== RHTO_00395 – Transcription regulator HTH, APSES-type in Rhodotorula toruloides ==

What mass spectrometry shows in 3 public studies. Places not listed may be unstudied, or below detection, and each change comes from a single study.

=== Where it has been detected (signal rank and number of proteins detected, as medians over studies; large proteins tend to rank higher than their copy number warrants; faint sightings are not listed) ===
  cultured cells; #1300 of 2800 (3 studies, 780 to 2000)

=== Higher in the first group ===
  Rhodotorula toruloides cells grown on xylose in batch bioreactors; 120 h stationary phase vs 48 h exponential phase: 1.8x (n=3)
  Rhodotorula toruloides cells grown on xylose in batch bioreactors; 168 h late stationary phase vs 48 h exponential phase: 2.2x (n=3)